== Sus scrofa cadherin-13 precursor (NP_001103415.1) ==

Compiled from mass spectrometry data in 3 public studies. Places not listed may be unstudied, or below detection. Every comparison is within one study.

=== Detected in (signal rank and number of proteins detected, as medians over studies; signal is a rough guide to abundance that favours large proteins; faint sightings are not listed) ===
heart | #270 of 1300 (2 studies, 180 to 360)
skeletal muscle (thigh) | #440 of 1700 (1 study)
skeletal muscle (upper arm) | #450 of 1600 (1 study)
biceps femoris muscle | #490 of 910 (1 study)
muscle satellite cells | #850 of 2700 (1 study)
triceps brachii muscle | #540 of 950 (1 study)
skeletal muscle | #730 of 1800 (2 studies, 620 to 840)